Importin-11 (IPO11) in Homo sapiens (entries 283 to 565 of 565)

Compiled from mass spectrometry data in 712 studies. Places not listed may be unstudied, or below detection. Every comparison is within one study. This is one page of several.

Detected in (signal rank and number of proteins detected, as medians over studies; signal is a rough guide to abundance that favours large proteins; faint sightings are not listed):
  KM12C cells  #3100 of 6800 (1 study)
  retinal pigment epithelium  #3200 of 7100 (1 study)
  DU145 cells  #3000 of 6200 (2 studies, 2500 to 3600)
  bone marrow mesenchymal progenitor cells  #2300 of 3500 (1 study)
  MO3.13 cells  #2200 of 3200 (1 study)
  AC16 cells  #3100 of 6500 (2 studies, 2900 to 3300)
  K029A cells  #3100 of 6600 (1 study)
  A549-ACE2 cells  #2900 of 5700 (3 studies, 1200 to 4100)
  KM12 cells  #2500 of 4300 (1 study)
  fibroblasts (Homo sapiens with human cytomegalovirus)  #3100 of 6600 (1 study)
  bone marrow mesenchymal stem cells  #2900 of 5500 (2 studies, 2600 to 3100)
  451Lu cells  #2400 of 4000 (1 study)
  iPSC-derived neurons  #3200 of 6900 (5 studies, 2300 to 4200)
  KARPAS-45 cells  #2300 of 3400 (1 study)
  HepG2 cells  #3500 of 7800 (11 studies, middle half 2900 to 4300)
  HMy2.C1R cells  #3500 of 7700 (1 study)
  vertebra bone marrow  #2900 of 5400 (1 study)
  HaCaT cells (Homo sapiens with Human alphaherpesvirus 1)  #3000 of 5800 (1 study)
  PNT1A cells  #2900 of 5300 (1 study)
  SK-OV-3 cells  #2800 of 4900 (2 studies, 2200 to 3300)
  SK-N-BE(2)-C cells  #2700 of 4700 (1 study)
  SCC13 cells  #2600 of 4400 (1 study)
  HGEK-16 gingival keratinocytes (Homo sapiens with Aggregatibacter aphrophilus with Aggregatibacter actinomycetemcomitans)  #2300 of 3300 (1 study)
  LP-1 cells  #3600 of 8100 (1 study)
  BT40 cells  #2700 of 4600 (1 study)
  skeletal muscle myotubes  #2300 of 3300 (1 study)
  THP-1 cells  #3100 of 6100 (9 studies, middle half 2100 to 3400)
  HUVEC  #3500 of 7500 (4 studies, 2900 to 4100)
  lung  #4000 of 9800 (2 studies, 3600 to 4400)
  pluripotent stem cell-derived neurons  #2600 of 4100 (1 study)
  dermal fibroblasts  #3200 of 6100 (4 studies, 2600 to 4200)
  bronchial epithelial cells (Homo sapiens with Severe acute respiratory syndrome-related coronavirus)  #3000 of 5400 (1 study)
  granulosa cells  #2700 of 4600 (1 study)
  osteoblasts  #3400 of 7100 (1 study)
  leukemic stem/progenitor cells  #3600 of 7800 (1 study)
  KGN cells  #2700 of 4200 (2 studies, 2000 to 3300)
  CCRF-CEM cells  #2500 of 3600 (1 study)
  fibroblasts  #3500 of 7500 (2 studies, 2800 to 4300)
  LX-2 cells  #3500 of 7300 (2 studies, 3300 to 3700)
  peripheral blood AML blasts  #3000 of 5500 (1 study)
  Tig120 fibroblasts  #2400 of 3500 (1 study)
  RC-K8 cells  #3600 of 7800 (1 study)
  breast tumor  #3400 of 6700 (1 study)
  brain endothelial cells  #3800 of 8500 (1 study)
  telencephalic organoids  #3200 of 5900 (1 study)
  bronchial epithelial cells (Homo sapiens with Severe acute respiratory syndrome coronavirus 2)  #3000 of 5400 (1 study)
  HFFF-TERT fibroblasts (Homo sapiens with Human betaherpesvirus 5)  #3500 of 7000 (2 studies, 3400 to 3500)
  OV231 cells  #3500 of 7200 (1 study)
  neural progenitor cells  #3600 of 7500 (2 studies, 3000 to 4200)
  medulloblastoma  #3500 of 7200 (1 study)
  Huh7 cells (Homo sapiens with SARS coronavirus)  #3400 of 6500 (1 study)
  soleus muscle  #3200 of 5800 (1 study)
  HLE-B3 cells  #2900 of 4600 (1 study)
  WM239A cells  #3600 of 7200 (1 study)
  PeTa cells  #2600 of 3700 (1 study)
  peripheral blood leukemia cells  #3200 of 5600 (3 studies, 3000 to 3700)
  ARPE-19 cells  #3900 of 8300 (1 study)
  aortic endothelial cells  #3300 of 6100 (2 studies, 2400 to 4200)
  MCF10A cells  #3600 of 7300 (4 studies, 1900 to 4200)
  T cells  #2800 of 4200 (2 studies, 2700 to 2800)
  intestinal epithelial cell monolayers  #3200 of 5500 (1 study)
  bronchial epithelial cells  #3200 of 5500 (1 study)
  lung microvascular endothelial cells  #2900 of 4600 (1 study)
  dermal lymphatic endothelial cells  #2900 of 4600 (1 study)
  MEG-01 cells  #3700 of 7300 (2 studies, 2800 to 4500)
  gastric cancer cell lines  #3700 of 7500 (1 study)
  pericytes  #3500 of 6500 (1 study)
  glioma stem cells  #3600 of 7000 (3 studies, 2400 to 4100)
  SH-SY5Y cells  #3700 of 7500 (11 studies, middle half 3300 to 4000)
  pancreatic duct-like organoids  #3000 of 5000 (2 studies, 2300 to 3800)
  HFFF2 cells  #3500 of 6700 (1 study)
  cholangiocytes  #3700 of 7500 (1 study)
  naive pluripotent stem cells  #2800 of 4300 (1 study)
  stem cell-derived islets  #3000 of 4700 (1 study)
  cardiac endothelial cells  #4000 of 8400 (1 study)
  BT-474 cells  #3400 of 6100 (3 studies, 2100 to 3900)
  mobilized peripheral blood CD34+ cells  #4000 of 8300 (1 study)
  BeWo b30 cells  #2800 of 4000 (1 study)
  kidney endothelial cells  #4000 of 8500 (1 study)
  RPTEC/TERT1 cells  #2800 of 4000 (1 study)
  PSN1 cells  #4100 of 8900 (1 study)
  bone marrow plasma cells  #3400 of 5900 (1 study)
  ovarian tumor  #3800 of 7300 (3 studies, 3700 to 4400)
  hepatic stellate cells  #3500 of 6400 (1 study)
  1321N1 cells  #4600 of 11000 (1 study)
  AML cells  #3300 of 5700 (3 studies, 2700 to 4100)
  NCI-H292 cells  #3400 of 6000 (1 study)
  pleura  #3300 of 5500 (1 study)
  EGI-1 cells  #3400 of 5800 (1 study)
  A-498 cells  #3800 of 7400 (1 study)
  OPM-2 cells  #4000 of 8100 (1 study)
  cultured adipocytes  #3500 of 6000 (1 study)
  lung endothelial cells  #4100 of 8500 (1 study)
  HepAD38 cells  #3000 of 4400 (1 study)
  endothelial colony forming cells  #4100 of 8300 (1 study)
  skin fibroblasts  #3100 of 4500 (3 studies, 2300 to 3700)
  DAOY cells  #3500 of 5900 (2 studies, 2200 to 4800)
  pericytes (Homo sapiens with Human immunodeficiency virus 1 with Severe acute respiratory syndrome coronavirus 2)  #3700 of 6500 (1 study)
  HT-29 cells  #4000 of 7500 (5 studies, 830 to 4600)
  synovial membrane  #3800 of 7000 (1 study)
  blastocyst  #3500 of 5800 (1 study)
  patient-derived tumoroids  #3700 of 6600 (1 study)
  DKFZ-BT66 cells  #3500 of 5700 (1 study)
  liver endothelial cells  #4200 of 8400 (1 study)
  skin  #3100 of 4400 (2 studies, 2400 to 3700)
  myocardium  #3600 of 6000 (1 study)
  blood outgrowth endothelial cells  #4200 of 8300 (1 study)
  pelvis bone marrow  #3400 of 5500 (1 study)
  H441 cells  #4100 of 7700 (2 studies, 3000 to 5200)
  THP-1 macrophages (Homo sapiens with Vaccinia virus)  #4000 of 7200 (1 study)
  COR-L24 cells  #4300 of 8500 (1 study)
  brain  #3400 of 5100 (1 study)
  peripheral blood mononuclear cells  #3700 of 6100 (2 studies, 3500 to 3900)
  iPSC-derived cardiomyocytes  #3800 of 6500 (3 studies, 1600 to 4000)
  pancreatic tumor  #4300 of 8200 (2 studies, 4100 to 4500)
  pericytes (Homo sapiens with Severe acute respiratory syndrome coronavirus 2)  #3800 of 6500 (1 study)
  skin organoid epidermis  #4000 of 7100 (1 study)
  cancer-associated fibroblasts  #3900 of 6700 (2 studies, 3100 to 4800)
  H4 cells  #3400 of 5100 (1 study)
  NIH:OVCAR-3 cells  #3400 of 4900 (1 study)
  THP-1 macrophages  #3600 of 5600 (4 studies, 3100 to 3900)
  enteroids  #3800 of 6300 (1 study)
  KYSE-270 cells  #4400 of 8300 (1 study)
  neutrophils  #3500 of 5000 (1 study)
  pelvis  #3600 of 5400 (1 study)
  22Rv1 cells  #3800 of 6000 (5 studies, 2500 to 4300)
  left ventricle  #4100 of 6700 (2 studies, 3700 to 4500)
  TT cells  #4500 of 8100 (1 study)
  HEL cells  #3700 of 5500 (1 study)
  Hs 578T cells  #3800 of 5600 (2 studies, 3600 to 4000)
  DKFZ-BT40 cells  #3800 of 5600 (1 study)
  HFFF-TERT fibroblasts (Homo sapiens with human cytomegalovirus)  #3900 of 5800 (1 study)
  white matter  #4300 of 6900 (1 study)
  liver spheroids  #4000 of 5900 (1 study)
  colon organoids  #4500 of 7500 (1 study)
  articular chondrocytes  #4400 of 7200 (1 study)
  HUVEC-CS cells  #4000 of 5900 (1 study)
  iPSC-derived astrocytes  #4400 of 6900 (2 studies, 4300 to 4500)
  mesenchymal stem cells  #4400 of 6900 (2 studies, 3900 to 4900)
  prefrontal cortex  #4900 of 8500 (1 study)
  jejunal enteroids  #4400 of 6700 (1 study)
  Ishikawa cells  #4500 of 6800 (1 study)
  SU.86.86 cells  #4900 of 7900 (1 study)
  colorectal tumor  #5600 of 10000 (1 study)
  prostate cancer cells  #5200 of 8400 (2 studies, 4900 to 5500)
  CD34+ hematopoietic stem/progenitor cells  #4800 of 7000 (1 study)

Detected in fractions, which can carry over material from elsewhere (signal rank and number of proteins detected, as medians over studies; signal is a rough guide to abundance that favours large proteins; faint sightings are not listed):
  SHEP21N cells, membranes  #380 of 3200 (1 study)
  MDA-MB-231 cells, sheddome supernatant  #380 of 2100 (1 study)
  K562 cells, lysosomal insoluble fraction  #510 of 3600 (1 study)
  HEK293T cells, FUS droplets  #510 of 2400 (1 study)
  RT4 cells, amyloid fraction  #380 of 1300 (1 study)
  HT-1197 cells, amyloid fraction  #410 of 1500 (1 study)
  K562 cells, NP-40-soluble fraction  #820 of 5400 (1 study)
  HEK293 cells, cytosol  #680 of 3500 (1 study)
  P493-6 cells, membranes  #760 of 2700 (1 study)
  Huh7 cells, cytoplasm  #1200 of 5700 (1 study)
  naive pluripotent stem cells, chromatin  #1400 of 5600 (1 study)
  fibroblasts, cytosol (Homo sapiens with Murine respirovirus)  #1600 of 5900 (1 study)
  fibroblasts, cytosol  #1700 of 6100 (1 study)
  IMR-90 cells, insoluble fraction  #2100 of 7300 (1 study)

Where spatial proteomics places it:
  cytosol  U2OS cells, Flp-In 293 cells, HEK293 cells, SGBS adipocytes, iNeurons, CFBE41o- cells

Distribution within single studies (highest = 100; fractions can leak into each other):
  liver sinusoidal endothelial cells 100, hepatic stellate cells 47, Kupffer cells 9, hepatocytes 6
  RKO cells 100, induced pluripotent stem cells 69, HT-29 cells 38
  MKN cells 100, HFE cells 47, NUGC cells 22
  HLF cells 100, HuH-1 cells 97, HLE cells 90, SNU-182 cells 59, down to Huh7 cells 21
  K562 cells 100, NCI-H1975 cells 82, BLM cells 75, NCI-H2030 cells 74, down to MCF7 cells 44
  MIA PaCa-2 cells 100, SW1990 cells 81, PANC-1 cells 78, HPAC cells 69, down to AsPC-1 cells 40
  HLF cells 100, HuH-1 cells 98, HLE cells 91, SNU-182 cells 59, down to Huh7 cells 21
  reticulocytes 100, red blood cells 45, bone marrow reticulocytes 39
  fractions of neural stem cells: cytosol 100, whole 79, nucleus 18
  K562 cells 100, MOLM-16 cells 58, NOMO-1 cells 47
  fractions of HEK293T cells: whole 100, microsomes 56, REEP5-positive ER membrane vesicles 40
  fractions of MDA-MB-231 cells: small extracellular vesicles 100, blebbisomes 77, motile vesicles 73, large extracellular vesicles 43

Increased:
  EBV infection (2 days) vs uninfected, in primary B cells isolated from human peripheral blood and cultured: 1.6x (n=3)
  EBV infection (4 days) vs uninfected, in primary B cells isolated from human peripheral blood and cultured: 2.3x (n=3)
  EBV infection (7 days) vs uninfected, in primary B cells isolated from human peripheral blood and cultured: 2x (n=3)
  EBV infection (14 days) vs uninfected, in primary B cells isolated from human peripheral blood and cultured: 1.7x (n=3)
  EBV infection (28 days) vs uninfected, in primary B cells isolated from human peripheral blood and cultured: 1.6x (n=3)
  prototypic OROV BeAn infection vs mock, in brain organoids derived from human induced pluripotent stem cells: 1.6x (n=3)
  triple-negative breast tumor vs matched adjacent non-tumor tissue, in surgically resected breast tissue from patients with triple-negative breast cancer: 1.6x (n=9)
  BT-549 triple-negative breast cancer cells vs non-tumorigenic MCF-10A cells, in human BT-549 breast cancer cells vs human MCF-10A breast epithelial cells: 3.7x (n=9)
  SARS-CoV-2 infection (24 h) vs mock, in human Calu-3 cells: 1.4x (n=3)
  HNF4A DNA-binding domain deletion vs wild type, at day 9, in hepatic progenitor cells (day 9 of differentiation) derived from human embryonic stem cells: 1.8x (n=4)
  iPSC 201B7 vs parental dermal fibroblasts, in human induced pluripotent stem cells 201B7 vs human dermal fibroblasts HDF1388 in culture: 2.6x (n=3)
  chronic BRAF-inhibitor resistant vs parental, both DMSO-treated, in human K029A melanoma cells: 1.4x (n=3)
  ATP6V1E1 knockdown vs non-targeting control, in lysosomes isolated by Lyso-IP from human K562 CRISPRi cells (total lysosomal extract): 1.5x (n=3)
  TGF-β1 (72 h) vs untreated, in culture medium of human kidney PDGFRβ+ mesenchymal cells: 2x (n=3)
  hepatocellular carcinoma tumor vs adjacent non-tumor tissue, in liver tissue from patients with hepatocellular carcinoma: 1.8x (n=124)
  NEDD4 siRNA knockdown vs control siRNA, in human MDA-MB-231 breast cancer cells: 1.4x (n=3)
  MDA-MB-231 triple-negative breast cancer cells vs non-tumorigenic MCF-10A cells, in human MDA-MB-231 breast cancer cells vs human MCF-10A breast epithelial cells: 2.2x (n=9)
  Plasmax vs DMEM culture medium, in human MDA-MB-231BR breast cancer cells: quantified only in Plasmax (n=3)
  10 nM crenolanib plus 50 nM HPI-1 vs DMSO control, in extracellular vesicles secreted by human MOLM-14 acute myeloid leukemia cells: 1.4x (n=3)
  acinar cell carcinoma vs normal, in formalin-fixed paraffin-embedded pancreas tissue from people: 1.7x (n=9)
  pancreatoblastoma vs normal, in formalin-fixed paraffin-embedded pancreas tissue from people: 2.3x (n=9)
  pancreatic ductal adenocarcinoma vs normal, in formalin-fixed paraffin-embedded pancreas tissue from people: 1.7x (n=9)
  48 h after enzymatic dissociation vs undissociated monolayer, in human induced pluripotent stem cell-derived retinal pigment epithelium monolayers: 1.5x (n=3)

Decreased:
  22Rv1 prostate cancer cells vs benign RWPE-1 cells, both in MEM, in human 22Rv1 prostate cancer cells vs human RWPE-1 benign prostate epithelial cells: 1.6x (n=3)
  osteogenic induction for 14 days vs growth medium (day 0), mock control cells, in human ASC/TERT1 adipose-derived mesenchymal stem cells carrying an empty vector: 1.5x (n=3)
  bone marrow (immature) reticulocytes vs circulating reticulocytes, in human bone marrow reticulocytes vs human circulating reticulocytes isolated from peripheral blood: 2.6x (n=4)
  day 70 vs day 0 of differentiation, in human cerebral organoids derived from stem cells: 1.4x (n=4)
  24 h after BCR stimulation vs before stimulation, in primary chronic lymphocytic leukemia B cells from peripheral blood of patients, cultured ex vivo: 2.4x (n=6)
  cortical organoids (IDMA medium) vs undifferentiated iPSCs, in 10-week cortical organoids differentiated from human induced pluripotent stem cells vs human induced pluripotent stem cells (UCLiOO017-A-1 line): 1.9x (n=3)
  120 days of differentiation vs undifferentiated stem cells, in human neocortex-derived neuroepithelial stem cell cultures: 1.9x (n=2)
  AAV5 triple transfection (72 h) vs mock transfection, in human FreeStyle 293-F (HEK293) suspension cells: 1.5x (n=3)
  MRPS27 knockout vs wild type, in human HEK293 cells: 2.4x (n=4)
  narciclasine (24 h) vs DMSO, in human HMC3 microglial cells: 2x (n=3)
  Torin2 (24 h) vs DMSO, in human HMC3 microglial cells: 1.5x (n=3)
  50 µM mitragynine (24 h) vs DMSO vehicle, in human HT-29 colorectal adenocarcinoma cells: 1.7x (n=5)
  ionizing radiation-induced senescence vs proliferating cells, in human hTERT RPE-1 retinal pigment epithelial cells: 1.7x (n=4)
  day 7 vs day 0 of differentiation, in human imBMEP-A immortalized bone marrow erythroid progenitor cells: 4.7x (n=8)
  induced hepatocytes vs iPSCs, both control, in induced hepatocytes differentiated from human iPSCs in culture vs human induced pluripotent stem cells: 1.8x (n=5)
  day 8 vs day 0 of neuronal differentiation, in H9 human embryonic stem cells differentiating into induced neurons by NGN2 induction: 1.4x (n=2)
  day 10 vs day 0 of neuronal differentiation, in H9 human embryonic stem cells differentiating into induced neurons by NGN2 induction: 1.5x (n=2)
  day 12 vs day 0 of neuronal differentiation, in H9 human embryonic stem cells differentiating into induced neurons by NGN2 induction: 1.5x (n=2)
  9 days of differentiation vs undifferentiated iPSCs, in human iPSC-derived NGN2-induced glial-free excitatory neurons (igNeurons) differentiated from iPSCs: 2.7x (n=3)
  day 40 neurons vs undifferentiated iPSCs, in human iPSC-derived NGN2-induced glial-free excitatory neurons (igNeurons) differentiated from iPSCs: 4.3x (n=3)
  day 7 of neuronal induction vs undifferentiated iPSCs, in human iPSC-derived cells carrying doxycycline-inducible NGN2, cultured feeder-free: 2.9x (n=3)
  day 14 of neuronal induction vs undifferentiated iPSCs, in human iPSC-derived cells carrying doxycycline-inducible NGN2, cultured feeder-free: 2.7x (n=3)
  day 60 vs day 5 of maturation, wild type, in human iPSC-derived cardiomyocytes: 3.6x (n=3)
  day 17 of differentiation vs day 0, in human induced pluripotent stem cells differentiated into keratinocytes in culture: 2x (n=5)
  day 7 of neuronal differentiation vs undifferentiated iPSCs, in human KOLF2.1J iPSCs differentiated into neurons in culture: 3.3x (n=5)
  day 10 of neuronal differentiation vs undifferentiated iPSCs, in human KOLF2.1J iPSCs differentiated into neurons in culture: 3.6x (n=5)
  day 14 of neuronal differentiation vs undifferentiated iPSCs, in human KOLF2.1J iPSCs differentiated into neurons in culture: 5.1x (n=5)
  day 21 of neuronal differentiation vs undifferentiated iPSCs, in human KOLF2.1J iPSCs differentiated into neurons in culture: 4.9x (n=5)
  day 28 of neuronal differentiation vs undifferentiated iPSCs, in human KOLF2.1J iPSCs differentiated into neurons in culture: 4.3x (n=5)
  day 5 vs day 0 of doxycycline-induced NGN3 differentiation, in human NGN3-inducible iPSC-derived neurons (NGN3m line) differentiated in culture: 2.4x (n=3)
  day 5 vs day 3 of doxycycline-induced NGN3 differentiation, in human NGN3-inducible iPSC-derived neurons (NGN3m line) differentiated in culture: 2.8x (n=3)
  day 4 of differentiation vs day 0 iPSCs, in human Ff-I01 iPSCs differentiated into hepatocyte-like cells in 2D culture: 1.8x (n=2)
  day 7 of differentiation vs day 0 iPSCs, in human Ff-I01 iPSCs differentiated into hepatocyte-like cells in 2D culture: 3x (n=3)
  day 9 of differentiation vs day 0 iPSCs, in human Ff-I01 iPSCs differentiated into hepatocyte-like cells in 2D culture: 2.6x (n=3)
  day 11 of differentiation vs day 0 iPSCs, in human Ff-I01 iPSCs differentiated into hepatocyte-like cells in 2D culture: 3.5x (n=3); this study has 3 more such comparisons
  apical-out suspension culture vs Matrigel culture, both in differentiation medium for 6 days, in human jejunal enteroids derived from adult stem cells: 2.2x (n=4)
  day 15 of differentiation vs day 0, wild type, in human LUHMES cells differentiated towards neurons in culture: 3.5x (n=3)
  long-term estrogen-deprived (LTED) vs parental, both serum-starved and unstimulated, in human MCF7 breast cancer cells: 1.6x (n=3)
  long-term estrogen-deprived (LTED) cells in their own estrogen-free medium vs parental cells in normal medium, in human MCF7 breast cancer cells: 1.6x (n=3)
  long-term estrogen deprivation vs parental regular medium, in human MCF7 breast cancer cells: 1.5x (n=3)
  palbociclib (7 days) vs DMSO, in serum-containing medium, in human MDA-MB-231 breast cancer cells: 1.5x (n=2)
  palbociclib (7 days) vs DMSO, serum-free medium for the last 24 h, in human MDA-MB-231 breast cancer cells: 1.4x (n=3)
  doxycycline-induced EWSR1-FLI1 knockdown vs untreated, in human MHH-ES-1 Ewing sarcoma cells with doxycycline-inducible EWSR1-FLI1 shRNA: 1.6x (n=3)
  day 21 neural stem cells vs day 0 iPSCs, in 3D neural stem cell spheroids derived from human SBAD2 iPSCs by neural induction vs human SBAD2 induced pluripotent stem cells: 1.5x (n=5)
  500 nM brequinar (7 days) vs DMSO, in human PaTu-8902 pancreatic cancer cells: 1.5x (n=3)
  PC3 prostate cancer cells vs benign RWPE-1 cells, both in MEM, in human PC3 prostate cancer cells vs human RWPE-1 benign prostate epithelial cells: 2x (n=3)
  doxycycline-induced EWSR1-FLI1 knockdown vs untreated, in human RD-ES Ewing sarcoma cells with doxycycline-inducible EWSR1-FLI1 shRNA: 1.7x (n=3)
  day 8 vs day 0 of neuronal induction, 2D culture, in human ReNcell neural stem cells differentiated into neurons: 1.5x (n=2)
  day 18 vs day 0 of neuronal induction, 2D culture, in human ReNcell neural stem cells differentiated into neurons: 1.5x (n=2)
  retinoic acid (7 days) vs vehicle, in human SH-SY5Y neuroblastoma cells: 2.3x (n=3)
  differentiated vs undifferentiated, wild type, in human SH-SY5Y neuroblastoma cells: 1.7x (n=3)
  MZ1-resistant vs parental, in human SUM159 breast cancer cells: 1.7x (n=4)
  oxaliplatin vs untreated, both with OGT knockdown, in human SW620 colorectal cancer cells: 4.7x (n=3)
  TA shRNA knockdown vs no knockdown, both with doxycycline for 9 days, in human WaGa Merkel cell carcinoma cells: 1.7x (n=3)
  TA shRNA knockdown vs wild type (10 days), in human WaGa Merkel cell carcinoma cells: 1.5x (n=3)

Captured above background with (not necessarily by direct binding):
  wild-type Sec61b pull-down vs control pull-down, in Sec61b pull-downs from human HEK293 cells: quantified only in Sec61b WT (n=2)
  wild-type Sec61b pull-down with ER stress-inducing drug vs control pull-down, in Sec61b pull-downs from human HEK293 cells: quantified only in Sec61b WT + drug (n=2)
  TurboID-UPF3B wild type vs TurboID control, in proximity-labelled proteins in human Flp-In T-REx 293 UPF3B knockout cells: quantified only in UPF3B wild type (n=3)
  APEX2-ULK1 vs APEX2 alone, both with non-targeting siRNA, in APEX2 proximity-labelling streptavidin pull-downs from human HEK293 Flp-In T-REx cells: quantified only in APEX2-ULK1, control siRNA (n=3)
  Drp1 nanotrap D63 pull-down vs GFP-Trap control, in anti-Drp1 nanotrap and GFP-Trap pull-downs from soluble lysates of human HEK293 cells: 5.5x (n=3)
  ARL6IP1 homodimer (V1-ARL6IP1/V2-ARL6IP1) pull-down vs Venus control, in GFP-Trap pull-downs from human HEK293T cells transiently expressing split-Venus constructs: 2.6x (n=3)
  ARL6IP1-FAM134B heterodimer (V1-ARL6IP1/V2-FAM134B) pull-down vs Venus control, in GFP-Trap pull-downs from human HEK293T cells transiently expressing split-Venus constructs: 5.5x (n=3)
  FAM134C homodimer pull-down vs Venus fragments alone, in anti-GFP pull-downs from human HEK293T cells transiently expressing split-Venus fragments: quantified only in FAM134C homodimer (n=3)
  PRICKLE3 miniTurboID vs miniTurboID alone, in streptavidin pull-downs of biotinylated proteins from human HEK293 T-REx cells expressing miniTurboID-V5: 4.2x (n=5)
  EV RNA-tagged pull-down vs control, 3 h co-incubation, in RNA-binding protein pull-downs from human Jurkat T cells co-incubated with EVs from RBE cells: quantified only in EV RNA 3 h (n=3)
  EV RNA-tagged pull-down vs control, 5 h co-incubation, in RNA-binding protein pull-downs from human Jurkat T cells co-incubated with EVs from RBE cells: quantified only in EV RNA 5 h (n=3)
  Flag-UBL3 pull-down vs Flag empty vector, in anti-FLAG pull-downs from human MDA-MB-231 cells: 8.9x (n=3)
  Flag-UBL3 pull-down vs Flag-UBL3 C113/114A mutant pull-down, in anti-FLAG pull-downs from human MDA-MB-231 cells: quantified only in Flag-UBL3 (n=3)
  SLAP-Flag pull-down vs control pull-down, in anti-Flag pull-downs from human SW620 colorectal cancer cells: 3.6x (n=3)
  APEX2-ULK1 wild type vs APEX2 alone, both tethered to mitochondria, in APEX2 proximity-labelling streptavidin pull-downs from human U2OS Flp-In T-REx cells expressing mitochondria-anchored FRB-FIS1: quantified only in ULK1 wild-type (n=3)

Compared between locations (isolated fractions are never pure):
  nucleus vs cytosol, resting cells, in Homo sapiens CD4+ T cells: 3.9x lower (n=3)
  membrane/organelle fraction vs cytosol, resting cells, in Homo sapiens CD4+ T cells: 3.4x lower (n=3)
  nuclear fraction vs cytoplasmic fraction, in Homo sapiens HEK293F cells: 2.1x lower (n=4)
  microsomes vs cell lysate, in human HEK293T cells expressing cleavable epitope-tagged REEP5: 1.8x lower (n=3)
  microsomes vs cell lysate, in human HEK293T cells expressing cleavable epitope-tagged SEC61b: 1.6x lower (n=3)
  hepatic stellate cells vs hepatocytes, in Homo sapiens: 6.6x higher (n=3)
  HLE cells vs PH5CH hepatocytes, in Homo sapiens: 2x higher (n=3)
  HT-29 cells vs iPSCs, in Homo sapiens: 1.8x lower (n=3)
  Huh-7 Lunet hepatoma cells vs HEK293 cells, in Homo sapiens: quantified only in HEK293 (n=4)
  HUVECs vs iPSCs, in Homo sapiens: 2x lower (n=3)
  liver sinusoidal endothelial cells vs hepatocytes, in Homo sapiens: 16x higher (n=3)
  nucleus vs whole cell input, in human neural stem cells: 3.6x lower (n=4)
  nucleus vs cytosol, in human neural stem cells: 4.8x lower (n=4)
  RKO cells vs iPSCs, in Homo sapiens: 1.4x higher (n=3)

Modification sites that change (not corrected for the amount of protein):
  S343 phosphorylation (Q9UI26): MRTX1257 (24 h) vs DMSO, in human MIA PaCa-2 pancreatic cancer cells: 1.4x higher (n=4)
  S343 phosphorylation (Q9UI26): 4 days vs 0 min of differentiation, in human pluripotent stem cells differentiating into cerebral organoids: 1.5x higher (n=4)
  S343 phosphorylation (Q9UI26): 8 days vs 0 min of differentiation, in human pluripotent stem cells differentiating into cerebral organoids: 1.5x higher (n=4)